Title: Effect of 50 mM NaCl on proteins secreted by Trichoderma harzianum CBS 226.95 in liquid culture

Trichoderma harzianum CBS 226.95 was grown alone for five days in liquid plant nutrient medium with 50 mM NaCl or with no added salt. Proteins recovered from the filtered media were compared.

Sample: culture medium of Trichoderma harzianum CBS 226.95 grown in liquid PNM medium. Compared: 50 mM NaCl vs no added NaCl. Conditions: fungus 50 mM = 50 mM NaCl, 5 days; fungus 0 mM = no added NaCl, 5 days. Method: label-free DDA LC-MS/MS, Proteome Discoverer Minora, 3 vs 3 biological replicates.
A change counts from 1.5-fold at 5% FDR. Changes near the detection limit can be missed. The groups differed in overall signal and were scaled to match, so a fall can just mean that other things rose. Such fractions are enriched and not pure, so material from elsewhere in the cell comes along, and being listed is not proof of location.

Of 276 proteins compared, 1 was higher and 2 lower in “fungus 50 mM” than in “fungus 0 mM”.

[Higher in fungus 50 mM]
M431DRAFT_512174 (Metallo-beta-lactamase domain-containing protein) [A0A2T4A0J8]: 25-fold, 3/3 agree.

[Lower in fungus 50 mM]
M431DRAFT_494007 (Peptidase M14 domain-containing protein) [A0A2T4AER1]: 130-fold, 3/3 agree; M431DRAFT_529621 (Glycoside hydrolase family 18 protein) [A0A2T4AIG1]: 13-fold, 3/3 agree.

Three fungal proteins changed significantly. An M14 carboxypeptidase and a family 18 glycoside hydrolase (chitinase family) were strongly lower with salt, and a metallo-beta-lactamase domain protein was higher. The total protein signal recovered from the salt-treated cultures was noticeably lower, so the large folds should be read with caution.